## Rv3087 Putative diacyglycerol O-acyltransferase Rv3087, Mycobacterium tuberculosis

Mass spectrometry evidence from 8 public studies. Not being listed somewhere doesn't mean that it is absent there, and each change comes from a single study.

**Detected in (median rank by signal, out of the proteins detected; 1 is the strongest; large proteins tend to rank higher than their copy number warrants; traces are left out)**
- cultured cells; rank 810 of 2300 (8 studies, middle half 480 to 1000)

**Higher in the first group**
- cell lysate of Mycobacterium tuberculosis clinical isolate S169 cultures; acid stress pH 4.5 vs pH 6.5: 1.9x (n=3)

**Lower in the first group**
- Mycobacterium tuberculosis H37Ra cells grown in 7H9 medium with OADC; corramycin (0.125x MIC, 5 d) vs DMSO: 4.7x (n=4)